Frmpd4, FERM and PDZ domain-containing protein 4, Mus musculus

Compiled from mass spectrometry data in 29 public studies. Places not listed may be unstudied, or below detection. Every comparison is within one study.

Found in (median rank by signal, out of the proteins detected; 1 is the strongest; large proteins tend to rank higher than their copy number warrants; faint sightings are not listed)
* full-grown oocytes  no. 1800 of 4200 (1 study)
* cortical neurons  no. 2700 of 8600 (1 study)
* calvaria  no. 2500 of 4600 (1 study)
* cortical GFP-negative cells  no. 2500 of 4700 (1 study)
* brain  no. 3900 of 9400 (3 studies, 3700 to 5000)
* hippocampus  no. 3400 of 6500 (7 studies, 1500 to 4600)
* cerebral cortex  no. 4100 of 6600 (3 studies, 3200 to 4400)
* brain endothelial cells  no. 4300 of 7200 (1 study)
* hippocampal neurons  no. 4600 of 8000 (1 study)
* thalamus  no. 4900 of 8800 (1 study)
* kidney  no. 5400 of 8600 (2 studies, 4500 to 6300)
* liver  no. 6200 of 11000 (1 study)
* primary neurons  no. 6200 of 9200 (1 study)

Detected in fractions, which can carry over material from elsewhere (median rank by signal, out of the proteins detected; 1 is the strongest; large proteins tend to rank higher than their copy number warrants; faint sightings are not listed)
* striatum, synaptic membranes  no. 640 of 3000 (1 study)

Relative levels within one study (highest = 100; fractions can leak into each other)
* brain 100, liver 53, kidney 50

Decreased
* single pre-implantation mouse embryos; CPT1 inhibitor vs none, both under mTOR inhibitor for 2 days: quantified only in 2 d mTORi (n=5)
* L3-5 dorsal root ganglia of 4-week-old female mice; spared nerve injury vs sham, 14 days after surgery: 1.5× (n=5)
* oocyte-like cells (mini-oocytes) induced in culture from mouse embryonic stem cells vs fully grown oocytes collected from ovaries of mice; 4F mini-oocytes (day 21) vs in vivo fully grown oocytes: 32× (n=3)
* oocyte-like cells (mini-oocytes) induced in culture from mouse embryonic stem cells vs fully grown oocytes collected from ovaries of mice; 8F mini-oocytes (day 21) vs in vivo fully grown oocytes: 24× (n=3)

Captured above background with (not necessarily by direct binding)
* streptavidin pull-downs from brainstem of adult mice; TH-Cre;Rosa26-TurboID biotinylated-protein pull-down vs wild-type without TurboID: quantified only in TurboID mice (n=3)
* streptavidin pull-downs of biotinylated proteins from mouse cortical neurons; PSD95 turboID vs cytosolic turboID: 3.7× (n=2)
* streptavidin pull-downs of biotinylated proteins from mouse cortical neurons; Homer1 turboID vs cytosolic turboID: 5× (n=2)
* streptavidin pull-downs of biotinylated proteins from mouse cortical neurons; PSD95 turboID vs no turboID: 6.1× (n=2)
* BioID streptavidin pull-downs from cultured mouse cortical neurons; PSD95 BioID pull-down vs luciferase BioID control: 2.5× (n=3)
* biotinylated proteins captured from hippocampal CA1 pyramidal neurons of mice; PSD95 intrabody-TurboID vs control TurboID, wild-type mice, 1 month: 4.3× (n=4)
* biotinylated proteins captured from hippocampal CA1 pyramidal neurons of mice; PSD95 intrabody-TurboID vs control TurboID, AppNL-G-F mice, 1 month: 3.6× (n=4)
* biotinylated proteins captured from hippocampal CA1 pyramidal neurons of mice; PSD95 intrabody-TurboID vs control TurboID, wild-type mice, 6 months: 4.9× (n=4)
* biotinylated proteins captured from hippocampal CA1 pyramidal neurons of mice; PSD95 intrabody-TurboID vs control TurboID, AppNL-G-F mice, 6 months: 5.1× (n=4); this study has 4 more such comparisons
* streptavidin pull-downs from somatosensory cortex of Tlx3-Cre mice (layer 5 IT neurons); PSD-targeted TurboID vs no TurboID: 4.8× (n=2)
* streptavidin pull-downs from somatosensory cortex of Tlx3-Cre mice (layer 5 IT neurons); PSD-targeted TurboID vs cytoplasmic TurboID: 3.8× (n=3)
* streptavidin pull-downs from somatosensory cortex of Sim1-Cre mice (layer 5 PT neurons); PSD-targeted TurboID vs cytoplasmic TurboID: 2.5× (n=3)

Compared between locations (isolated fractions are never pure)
* Mus musculus; kidney vs brain: 2× lower (n=2)
* Mus musculus; liver vs brain: 1.9× lower (n=2)

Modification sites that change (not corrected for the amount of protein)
* T1065 phosphorylation (A2AFR3): cortex of 4-6 week-old mice; TrkC D240A;D242A knock-in vs wild type: 1.5× higher (n=4)